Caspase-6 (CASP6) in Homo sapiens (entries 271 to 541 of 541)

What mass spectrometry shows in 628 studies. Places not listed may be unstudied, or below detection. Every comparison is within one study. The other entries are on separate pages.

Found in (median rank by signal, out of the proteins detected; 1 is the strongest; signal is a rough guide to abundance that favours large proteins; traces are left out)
- mesenchymal stem cells [#3500 of 7500 (1 study)]
- low-grade serous ovarian cancer cells [#2400 of 3400 (1 study)]
- naive pluripotent stem cells [#2700 of 4300 (1 study)]
- HEK293 cells [#3500 of 7500 (20 studies, middle half 2400 to 4400)]
- glioblastoma cells [#3800 of 8700 (2 studies, 3400 to 4200)]
- embryonic stem cells [#3700 of 8100 (4 studies, 2500 to 3900)]
- umbilical vein endothelial cells [#3100 of 5900 (3 studies, 2300 to 3600)]
- HepG2 cells [#3600 of 7700 (13 studies, middle half 3400 to 3900)]
- HPNE cells [#2900 of 4900 (1 study)]
- SW620 cells [#3400 of 6800 (3 studies, 3200 to 4200)]
- MIA PaCa-2 cells [#3400 of 6800 (3 studies, 2300 to 5700)]
- pancreatic stellate cells [#2700 of 4200 (1 study)]
- 22Rv1 cells [#3300 of 6300 (4 studies, 2400 to 3500)]
- DU145 cells [#3300 of 6200 (2 studies, 3200 to 3400)]
- iPSC-derived dopaminergic neurons [#3900 of 8800 (1 study)]
- SCaBER cells [#3100 of 5400 (1 study)]
- cultured cancer cells [#3800 of 8300 (1 study)]
- Kasumi-1 cells [#2800 of 4500 (3 studies, 2000 to 3100)]
- iPSC-derived cardioids [#2800 of 4600 (1 study)]
- SKOV3-IP1 cells [#3300 of 6300 (1 study)]
- aortic valve [#2600 of 3800 (1 study)]
- ES-2 cells [#2900 of 4800 (1 study)]
- N/TERT keratinocytes [#2900 of 4700 (1 study)]
- EOL-1 cells [#3200 of 5900 (1 study)]
- thyroid gland [#2700 of 4000 (1 study)]
- dermal microvascular endothelial cells [#3400 of 6500 (1 study)]
- GSC456 glioblastoma stem cells [#3600 of 7000 (1 study)]
- tumor [#3400 of 6200 (1 study)]
- pleura [#3200 of 5500 (1 study)]
- osteoblasts [#3600 of 7100 (1 study)]
- PNT1A cells [#3100 of 5300 (1 study)]
- cholangiocytes [#3700 of 7500 (1 study)]
- skin [#3100 of 5300 (2 studies, 2700 to 3600)]
- OECM-1 cells [#3500 of 6700 (1 study)]
- osteosarcoma cells [#3600 of 7100 (1 study)]
- exocrine pancreas [#3600 of 6700 (1 study)]
- Calu-3 cells [#3800 of 7400 (2 studies, 2900 to 4600)]
- U937 cells [#3200 of 5400 (6 studies, 700 to 3900)]
- tumor pericytes [#3300 of 5600 (1 study)]
- A549-ACE2 cells (Homo sapiens with Severe acute respiratory syndrome-related coronavirus) [#3300 of 5700 (1 study)]
- MCF10A cells [#3700 of 7200 (5 studies, 2300 to 4200)]
- HFFF-TERT fibroblasts (Homo sapiens with Human betaherpesvirus 5) [#3700 of 7000 (2 studies, 3300 to 4000)]
- HCT116 cells [#3600 of 6700 (14 studies, middle half 3100 to 3800)]
- Merkel cell carcinoma xenograft tumor (Homo sapiens with Mus musculus) [#4500 of 11000 (1 study)]
- PC-3 cells [#3500 of 6400 (5 studies, 2300 to 4500)]
- cortical organoids [#3100 of 4800 (1 study)]
- bone marrow mesenchymal stem cells [#3700 of 7100 (1 study)]
- A549 cells (Homo sapiens with Influenza B virus) [#3200 of 5300 (1 study)]
- NCI-H1568 cells [#3700 of 7200 (1 study)]
- iPSC-derived cardiomyocytes [#3600 of 6500 (3 studies, 1800 to 3700)]
- A2780 cells [#3500 of 6100 (2 studies, 2500 to 4500)]
- embryoid bodies [#3800 of 7200 (1 study)]
- pancreatic tumor [#4000 of 8200 (2 studies, 3400 to 4600)]
- myotubes [#3100 of 4800 (1 study)]
- neutrophils [#3200 of 5000 (1 study)]
- A549-ACE2 cells [#3400 of 5700 (1 study)]
- fibroblasts (Homo sapiens with human cytomegalovirus) [#3600 of 6600 (1 study)]
- monocyte-derived macrophages [#3400 of 5700 (1 study)]
- NCI-H1975 cells [#4000 of 7900 (1 study)]
- A1847 cells [#3000 of 4400 (1 study)]
- A549-ACE2 cells (Homo sapiens with Severe acute respiratory syndrome coronavirus 2) [#3400 of 5700 (1 study)]
- HT-1080 cells [#3500 of 6100 (2 studies, 2500 to 4500)]
- kidney [#2900 of 4200 (2 studies, 2700 to 3100)]
- Huh7 cells (Homo sapiens with Severe acute respiratory syndrome coronavirus 2) [#3500 of 5900 (2 studies, 2800 to 4200)]
- synovial membrane [#3800 of 7000 (1 study)]
- TIG-3 cells [#3700 of 6700 (1 study)]
- SET-2 cells [#3500 of 5900 (1 study)]
- induced neurons [#4000 of 7800 (2 studies, 2900 to 5200)]
- VL-17A cells [#3600 of 6100 (1 study)]
- granulosa cells [#3300 of 5200 (2 studies, 3200 to 3400)]
- HBEC3-KT cells [#3100 of 4600 (1 study)]
- H9 embryonic stem cells [#3100 of 4600 (1 study)]
- SK-BR-3 cells [#3400 of 5700 (2 studies, 3200 to 3700)]
- HL-60 cells [#3500 of 5700 (3 studies, 3400 to 3600)]
- ovarian carcinoma [#3100 of 4400 (1 study)]
- neurons [#3500 of 5800 (1 study)]
- T2 cells [#3200 of 4700 (1 study)]
- iPSC-derived macrophages [#3700 of 6400 (2 studies, 2000 to 5500)]
- iPSC-derived midbrain dopaminergic neurons [#3800 of 6800 (2 studies, 2900 to 4700)]
- T-REx-293 cells [#4400 of 8900 (1 study)]
- NCI-H2030 cells [#3800 of 6500 (2 studies, 3400 to 4200)]
- BLM cells [#4200 of 7700 (1 study)]
- peripheral blood leukemia cells [#3600 of 5600 (1 study)]
- IMR-90 cells [#4100 of 7500 (1 study)]
- U2OS cells [#4000 of 7000 (8 studies, middle half 2900 to 4500)]
- NCI-H23 cells [#3700 of 6100 (2 studies, 2100 to 5400)]
- differentiated neural progenitor cells [#3700 of 5900 (1 study)]
- Panc 10.05 cells [#3600 of 5500 (1 study)]
- gastric cancer cell lines [#4200 of 7500 (1 study)]
- pancreatic stroma [#3500 of 5300 (1 study)]
- HFFF2 cells [#4000 of 6700 (1 study)]
- BT-549 cells [#3800 of 6100 (2 studies, 2800 to 4800)]
- SD-1 cells [#3700 of 5700 (1 study)]
- OCI-Ly1 cells [#4300 of 7900 (1 study)]
- HFFF-TERT fibroblasts (Homo sapiens with human cytomegalovirus) [#3700 of 5800 (1 study)]
- HPAF-II cells [#3400 of 4900 (1 study)]
- 293T cells [#4300 of 7600 (1 study)]
- GAMG cells [#4100 of 7000 (2 studies, 4100 to 4200)]
- Flp-In T-REx 293 cells [#4500 of 8300 (1 study)]
- JJN-3 cells [#4600 of 8400 (1 study)]
- LPS141 cells [#4000 of 6600 (1 study)]
- A549 cells (Homo sapiens with Influenza A virus) [#4600 of 8600 (3 studies, 3400 to 4900)]
- KG-1a cells [#3800 of 6000 (1 study)]
- 293T cells (Homo sapiens with Severe acute respiratory syndrome coronavirus 2) [#4300 of 7600 (1 study)]
- MEL202 R625G-DEG cells [#4400 of 7900 (1 study)]
- KBM-7 cells [#4300 of 7500 (1 study)]
- brain organoids (Homo sapiens with Oropouche virus) [#3600 of 5200 (1 study)]
- A549-hACE2 cells [#4100 of 6700 (1 study)]
- A375R cells [#3800 of 5600 (1 study)]
- PANC-1 cells [#4500 of 8200 (2 studies, 4000 to 5100)]
- liver sinusoidal endothelial cells [#4200 of 6800 (1 study)]
- H1299 cells [#4400 of 7500 (2 studies, 3700 to 5100)]
- A549-hACE2 cells (Homo sapiens with Severe acute respiratory syndrome coronavirus 2) [#4100 of 6700 (1 study)]
- cancer cell lines [#4200 of 6900 (2 studies, 3700 to 4700)]
- HFFF2 cells (Homo sapiens with Human betaherpesvirus 5) [#4200 of 6800 (1 study)]
- SK-MEL-2 cells [#4600 of 8000 (1 study)]
- HFFF-TERT fibroblasts [#4200 of 6900 (2 studies, 3400 to 5100)]
- HFFF-TERT fibroblasts (Homo sapiens with Vaccinia virus) [#4300 of 6900 (2 studies, 3300 to 5200)]
- pluripotent stem cells [#3800 of 5600 (1 study)]
- U251 cells [#4200 of 6600 (2 studies, 3400 to 5000)]
- UT-7 cells [#3900 of 5900 (1 study)]
- Ramos cells [#4200 of 6600 (1 study)]
- medulloblastoma [#4500 of 7700 (2 studies, 3600 to 5400)]
- BJ-5ta cells [#4100 of 6400 (1 study)]
- fibroblasts [#4400 of 7300 (1 study)]
- A549 cells (Homo sapiens with Human adenovirus C serotype 5) [#3900 of 5600 (1 study)]
- fibroblasts (Homo sapiens with Murine respirovirus) [#4500 of 7300 (1 study)]
- ME-1 cells [#4000 of 5800 (1 study)]
- A375 cells [#4300 of 6800 (3 studies, 3600 to 5300)]
- proximal tubular epithelial cells [#4200 of 6400 (1 study)]
- NCI-H929 cells [#4800 of 8500 (1 study)]
- lung adenocarcinoma cells [#4400 of 7100 (2 studies, 3800 to 5100)]
- HEK293 Flp-In cells [#4900 of 8400 (1 study)]
- MEG-01 cells [#4500 of 7300 (2 studies, 4100 to 5000)]
- WM239A cells [#4500 of 7200 (1 study)]
- pericytes [#4300 of 6500 (1 study)]
- PSN1 cells [#5100 of 8900 (1 study)]
- pericytes (Homo sapiens with Human immunodeficiency virus 1 with Severe acute respiratory syndrome coronavirus 2) [#4400 of 6500 (1 study)]
- pericytes (Homo sapiens with Severe acute respiratory syndrome coronavirus 2) [#4400 of 6500 (1 study)]
- SK-MEL-28 cells [#5700 of 11000 (1 study)]
- Hep3B2.1-7 cells [#4400 of 6600 (1 study)]
- Flp-In 293 cells [#4800 of 7700 (1 study)]
- articular chondrocytes [#4700 of 7200 (1 study)]
- OV231 cells [#4700 of 7200 (1 study)]
- iPSC-derived retinal pigment epithelium [#5100 of 7600 (1 study)]
- COR-L24 cells [#5400 of 8500 (1 study)]
- head and neck squamous cell carcinoma tumor [#5700 of 9200 (1 study)]
- 1BR3-hTERT cells [#5200 of 7400 (1 study)]
- medulloblastoma tumor [#5500 of 8300 (1 study)]
- iPSC-derived neuronal cells [#5300 of 7600 (1 study)]

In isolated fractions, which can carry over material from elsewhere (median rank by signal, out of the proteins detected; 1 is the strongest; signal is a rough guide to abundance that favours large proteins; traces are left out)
- fibroblasts, cytosol [#1200 of 6100 (1 study)]
- fibroblasts, cytosol (Homo sapiens with Murine respirovirus) [#1200 of 5900 (1 study)]
- brain microvascular endothelial cells, extracellular vesicles [#840 of 2900 (1 study)]
- LS1034 cells, culture medium [#1700 of 5700 (1 study)]

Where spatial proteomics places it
- cytosol [U2OS cells, HEK293 cells, SGBS adipocytes, SGBS preadipocytes, CFBE41o- cells, A549 cells]

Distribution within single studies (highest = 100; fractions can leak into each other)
- large intestine cancer cell lines 100, kidney cancer cell lines 92, haematopoietic and lymphoid cancer cell lines 91, autonomic ganglia cancer cell lines 84, down to upper aerodigestive tract cancer cell lines 35
- HCC38 cells 100, MCF7 cells 74, HCC1419 cells 74, CAL-51 cells 71, down to HCC1143 cells 51
- SUM185PE cells 100, MDA-MB-453 cells 84, HCC2157 cells 76, MDA-MB-231 cells 62, down to BT-549 cells 38
- RKO cells 100, HT-29 cells 40, induced pluripotent stem cells 35
- embryoid bodies 100, embryonic stem cells 85, foreskin fibroblasts 51
- embryoid bodies 100, foreskin fibroblasts 72, embryonic stem cells 57
- Kasumi-1 cells 100, EOL-1 cells 77, SET-2 cells 64, HL-60 cells 57, down to MM6 cells 14
- RPMI-8402 cells 100, MOLT-4 cells 80, PEER cells 75, PF-382 cells 68, down to ALL-PO cells 27
- SK-N-AS cells 100, Jurkat cells 88, HEK293T cells 46, CAL-33 cells 42
- HuH-6 cells 100, Hep3B cells 87, SNU-182 cells 85, Huh7 cells 79, down to HLE cells 18
- K562 cells 100, Jurkat cells 93, MCF7 cells 81, A431 cells 55, down to SK-MEL-2 cells 28
- AsPC-1 cells 100, HPAC cells 97, Panc 10.05 cells 46, PANC-1 cells 19, down to MIA PaCa-2 cells 8
- Huh-6 cells 100, Hep3B cells 87, SNU-182 cells 85, Huh7 cells 79, down to HLE cells 18
- CaOV3 cells 100, NIH:OVCAR-3 cells 70, IGROV1 cells 64, SK-OV-3 cells 54, down to ES-2 cells 20
- fractions of neural stem cells: cytosol 100, whole 71, nucleus 24
- MOLM-16 cells 100, K562 cells 60, NOMO-1 cells 25

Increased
- human 22Rv1 prostate cancer cells | PeS-9 (4 µM, 48 h) vs DMSO vehicle | 1.9-fold (n=3)
- human 22Rv1 prostate cancer cells vs human RWPE-1 benign prostate epithelial cells | 22Rv1 prostate cancer cells vs benign RWPE-1 cells, both in MEM | 1.6-fold (n=3)
- primary B cells isolated from human peripheral blood and cultured | EBV infection (2 days) vs uninfected | 2.3-fold (n=3)
- primary B cells isolated from human peripheral blood and cultured | EBV infection (4 days) vs uninfected | 3.2-fold (n=3)
- primary B cells isolated from human peripheral blood and cultured | EBV infection (7 days) vs uninfected | 4-fold (n=3)
- primary B cells isolated from human peripheral blood and cultured | EBV infection (14 days) vs uninfected | 4.4-fold (n=3)
- primary B cells isolated from human peripheral blood and cultured | EBV infection (28 days) vs uninfected | 4.3-fold (n=3)
- surgically resected breast tissue from patients with triple-negative breast cancer | triple-negative breast tumor vs matched adjacent non-tumor tissue | 1.7-fold (n=9)
- human Calu-3 cells | SARS-CoV-2 infection (24 h) vs mock | 1.4-fold (n=3)
- chronically stimulated human primary CD8+ T cells expanded in culture | TWS119 (7 µmol/L) vs DMSO | 2.1-fold (n=3)
- embryoid bodies differentiated from human HS980 embryonic stem cells vs human HS980 embryonic stem cells | embryoid body differentiation vs undifferentiated stem cells | 1.7-fold (n=3)
- human HEK293 cells | COX6B1 knockout vs wild type | 1.6-fold (n=3)
- human HEK293T cells | NDUFB10 knockout vs wild type | 1.8-fold (n=3)
- human hematopoietic stem cells cultured ex vivo | day 11 vs day 7 of culture | 2.7-fold (n=4)
- human induced pluripotent stem cells differentiated into keratinocytes in culture | day 17 of differentiation vs day 0 | 1.8-fold (n=5)
- human jejunal enteroids derived from adult stem cells | apical-out suspension culture vs Matrigel culture, both in differentiation medium for 6 days | 2-fold (n=4)
- kidney organoids differentiated from human induced pluripotent stem cells | day 34 vs day 22 of differentiation | 1.6-fold (n=3)
- human LUHMES cells differentiated towards neurons in culture | day 15 of differentiation vs day 0, wild type | 4.3-fold (n=3)
- human MDA-MB-231 triple-negative breast cancer cells | cisplatin-resistant vs cisplatin-sensitive | 1.6-fold (n=3)
- extracellular vesicles secreted by human MOLM-14 acute myeloid leukemia cells | 100 nM crenolanib vs DMSO control | 1.4-fold (n=3)
- human OCI-Ly18 diffuse large B cell lymphoma cells | EZH2 inhibitor vs DMSO | 6.1-fold (n=4)
- human PANC-1 pancreatic cancer cells | RMC-7977 (168 h) vs DMSO | 1.6-fold (n=3)
- formalin-fixed paraffin-embedded pancreas tissue from people | pancreatoblastoma vs normal | 2.8-fold (n=9)
- human ReNcell neural stem cells differentiated into neurons | day 8 vs day 0 of neuronal induction, 2D culture | 1.5-fold (n=2)
- human SEM B-cell acute lymphoblastic leukemia cells carrying an auxin-inducible degron on CTCF | CTCF degradation by IAA (48 h) vs untreated | 1.5-fold (n=3)
- human SH-SY5Y neuroblastoma cells | differentiated vs undifferentiated, wild type | 1.6-fold (n=3)
- human SH-SY5Y neuroblastoma cells | FT671 vs DMSO, undifferentiated | 1.9-fold (n=3)
- human SH-SY5Y neuroblastoma cells | differentiation for 10 days vs undifferentiated, wild type | 2.4-fold (n=3)
- human pluripotent stem cells differentiating into cerebral organoids | 4 days vs 0 min of differentiation | 1.4-fold (n=4)
- human pluripotent stem cells differentiating into cerebral organoids | 8 days vs 0 min of differentiation | 1.4-fold (n=4)
- human thymus tissue | type B3 thymoma vs type A thymoma | quantified only in thymoma B3 (n=5)

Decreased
- human A1847 ovarian cancer cells | thalidomide-degrader-resistant vs parental | 1.6-fold (n=4)
- human A375 melanoma cells | CR-1-31-B (10 nM, 36 h) vs DMSO | 1.9-fold (n=4)
- BRAF-inhibitor-resistant human A375R melanoma cells selected with PLX4032 | CR-1-31-B (10 nM, 36 h) vs DMSO | 1.6-fold (n=4)
- extracellular vesicles isolated from human amniotic fluid | term vs second trimester gestation | 7.7-fold (n=6)
- chromatin fraction of human BLaER1 cells | 6 h after induction vs uninduced, both DMSO vehicle | quantified only in 0 h DMSO (n=3)
- 10-week cortical organoids differentiated from human induced pluripotent stem cells vs human induced pluripotent stem cells (UCLiOO017-A-1 line) | cortical organoids (IDMA medium) vs undifferentiated iPSCs | quantified only in iPSC (n=3)
- cultured human cells | FBL knockdown vs scrambled control, 96 h | 1.3-fold (n=3)
- human neocortex-derived neuroepithelial stem cell cultures | 30 days of differentiation vs undifferentiated stem cells | 3.4-fold (n=3)
- human neocortex-derived neuroepithelial stem cell cultures | 60 days of differentiation vs undifferentiated stem cells | 5.4-fold (n=3)
- human neocortex-derived neuroepithelial stem cell cultures | 90 days of differentiation vs undifferentiated stem cells | 4.5-fold (n=3)
- human neocortex-derived neuroepithelial stem cell cultures | 120 days of differentiation vs undifferentiated stem cells | 4.9-fold (n=2)
- human gingival fibroblasts cultured in vitro | HSV-1 infection 72 h vs 0 h | 1.7-fold (n=3)
- human HCT116 colorectal cancer cells | BRG1 knockout after 8 months vs early time point | 1.4-fold (n=2)
- human HEK293 wild-type cells | hypoxia (1% O2, 1 week) vs normoxia (21% O2) | 1.6-fold (n=3)
- FBXO31-knockout human HEK293T cells carrying Shield-1-inducible DD-FLAG-FBXO31 | FBXO31 D334N vs wild-type FBXO31, both induced with Shield-1 for 12 h | 1.4-fold (n=3)
- CD34-positive hematopoietic stem cells from mobilized peripheral blood of healthy donors, expanded in vitro | 14 days on 3D PDMS scaffolds vs day 0 | 2-fold (n=4)
- human HT-1080 cells | PSTK knockout vs wild type, both treated with BSO | quantified only in wild type + BSO (n=5)
- human Huh7 hepatoma cells | MERS-CoV infection (24 h) vs mock | 1.5-fold (n=3)
- human hiPSC-derived Ngn2-induced neurons vs human hiPSCs | Ngn2-induced neurons (18 days) vs hiPSCs | 5-fold (n=2)
- human iPSC-derived cells carrying doxycycline-inducible NGN2, cultured feeder-free | day 7 of neuronal induction vs undifferentiated iPSCs | 5.3-fold (n=3)
- human iPSC-derived cells carrying doxycycline-inducible NGN2, cultured feeder-free | day 14 of neuronal induction vs undifferentiated iPSCs | 5.6-fold (n=3)
- human induced pluripotent stem cells 201B7 vs human dermal fibroblasts HDF1388 in culture | iPSC 201B7 vs parental dermal fibroblasts | 3-fold (n=3)
- intestinal biopsies (ileum or colon) from newly diagnosed, treatment-naive patients and healthy controls | Crohn's disease vs healthy control | 1.7-fold (n=67)
- small extracellular vesicles from the supernatant of human iPSC-derived astrocytes | TNFα and IL-1β stimulation (14 days) vs unstimulated | 1.6-fold (n=5)
- human iPSC-derived cardiomyocytes | day 60 vs day 5 of maturation, wild type | 3.8-fold (n=3)
- human KOLF2.1J iPSCs differentiated into neurons in culture | day 14 of neuronal differentiation vs undifferentiated iPSCs | 2-fold (n=5)
- human KOLF2.1J iPSCs differentiated into neurons in culture | day 21 of neuronal differentiation vs undifferentiated iPSCs | 2.7-fold (n=5)
- human KOLF2.1J iPSCs differentiated into neurons in culture | day 28 of neuronal differentiation vs undifferentiated iPSCs | 3.5-fold (n=5)
- human Ff-I01 iPSCs differentiated into hepatocyte-like cells in 2D culture | day 4 of differentiation vs day 0 iPSCs | 2.8-fold (n=2)
- human Ff-I01 iPSCs differentiated into hepatocyte-like cells in 2D culture | day 7 of differentiation vs day 0 iPSCs | 3.4-fold (n=3)
- human Ff-I01 iPSCs differentiated into hepatocyte-like cells in 2D culture | day 9 of differentiation vs day 0 iPSCs | 2-fold (n=3)
- human Ff-I01 iPSCs differentiated into hepatocyte-like cells in 2D culture | day 11 of differentiation vs day 0 iPSCs | 1.5-fold (n=3)
- human Ff-I01 iPSCs differentiated into hepatocyte-like cells in 2D culture | day 17 of differentiation vs day 0 iPSCs | 2.3-fold (n=2)
- human K562 cells with SNORD98 gene inactivated | PMA vs untreated, in SNORD98-inactivated cells | 1.5-fold (n=4)
- human KGN granulosa tumor cells | PUM2 siRNA vs non-targeting siRNA | 1.7-fold (n=3)
- immortalized human KM155C25 skeletal muscle satellite cells | differentiation day 4 (96 h) vs proliferating myoblasts (day -1) | 1.3-fold (n=3)
- IL-2 expanded human MAIT cells isolated from blood and cultured | stimulation (anti-CD3/CD28, IL-12, IL-18, 18 h) vs IL-2 only | 1.6-fold (n=4)
- human MCF7 breast cancer cells | tamoxifen-resistant (TAMR) vs parental, both serum-starved and unstimulated | 1.5-fold (n=3)
- in vitro polarized macrophages derived from blood monocytes of healthy donors | M1 polarization (LPS + IFN-gamma) vs M2 polarization (IL-4 + IL-13) | 1.8-fold (n=3)
- primary human myotubes differentiated in culture from skeletal muscle myoblasts in serum-free medium | day 10 vs day 1 of differentiation, without IGF1 | 2.8-fold (n=4)
- primary human myotubes differentiated in culture from skeletal muscle myoblasts in serum-free medium | day 10 vs day 1 of differentiation, with IGF1 | 1.8-fold (n=4)
- in vitro differentiated human SGBS adipocytes | 10 µM TBBPA vs DMSO (8 days) | 2.6-fold (n=4)
- in vitro differentiated human SGBS adipocytes | 10 µM TCBPA vs DMSO (8 days) | 1.6-fold (n=4)
- human SUM159 breast cancer cells | MZ1-resistant vs parental | 1.7-fold (n=4)
- in vitro stimulated primary human T cells | chronic vs acute stimulation at day 6 | 2-fold (n=3)
- in vitro stimulated primary human T cells | chronic vs acute stimulation at day 8 | 2.5-fold (n=3)
- human U1 promonocytic cells latently infected with HIV-1 | DON plus prostratin vs untreated | 1.4-fold (n=3)
- human WERI-RB1 retinoblastoma cells | etoposide-resistant WERI-ETOR vs parental WERI-RB1 | 2.1-fold (n=5)

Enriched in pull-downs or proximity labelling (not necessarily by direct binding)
- anti-His magnetic bead pull-downs from lysates of human Huh7 cells | His-VHHp62 pull-down vs beads without VHHp62 | 5.1-fold (n=3)
- anti-MFN2 immunoprecipitations from human MShef11 embryonic stem cells vs anti-IgG control immunoprecipitations from human MShef11 embryonic stem cells | MFN2 pull-down vs IgG control pull-down, in wild-type cells | 2.1-fold (n=3)

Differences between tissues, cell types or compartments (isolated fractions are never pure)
- Homo sapiens | primary adipocytes vs stromal vascular fraction | 1.6-fold lower (n=7)
- Homo sapiens CD4+ T cells | nucleus vs cytosol, resting cells | 5.6-fold lower (n=3)
- Homo sapiens CD4+ T cells | membrane/organelle fraction vs cytosol, resting cells | 4-fold lower (n=3)
- Homo sapiens | foreskin fibroblasts vs H9 embryonic stem cells | 1.7-fold lower (n=3)
- Homo sapiens | hiPS cells vs HEK293 cells, both carrying inducible KRAB-dCas9 | 4.4-fold higher (n=3)
- extracellular vesicles from conditioned medium of human Jurkat cells | 100,000 g pellet vs 10,000 g pellet | 1.6-fold lower (n=3)
- Homo sapiens | KURAMOCHI vs NIHOVCAR3 cells | 1.6-fold lower (n=6)
- Homo sapiens | KURAMOCHI vs CAOV3 cells | 2.3-fold lower (n=6)
- human neural stem cells | nucleus vs whole cell input | 2.9-fold lower (n=4)
- human neural stem cells | nucleus vs cytosol | 4.2-fold lower (n=4)
- Homo sapiens | hSYN1::dTomato+ neurons vs SOX2::EGFP+ progenitors at day 40 | 2.4-fold lower (n=3)
- Homo sapiens | hSYN1::dTomato+ neurons vs SOX2::EGFP+ progenitors at day 60 | 2-fold lower (n=3)
- Homo sapiens | hSYN1::dTomato+ neurons vs SOX2::EGFP+ progenitors at day 90 | 2.6-fold lower (n=3)
- Homo sapiens | hSYN1::dTomato+ neurons vs SOX2::EGFP+ progenitors at day 120 | 2.1-fold lower (n=3)
- Homo sapiens | islets vs exocrine tissue, non-pregnant | 2.1-fold lower (n=6)
- Homo sapiens | RKO cells vs iPSCs | 2.8-fold higher (n=3)
- Homo sapiens | skull vs pelvis | 1.7-fold lower (n=15)

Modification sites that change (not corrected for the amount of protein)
- S79 phosphorylation (P55212): human retinal pigment epithelial cells | USP7 inhibitor (2 h) vs untreated | 3.1-fold higher (n=3)
- S79 phosphorylation (P55212): human retinal pigment epithelial cells | USP7 inhibitor (4 h) vs untreated | 7-fold higher (n=2)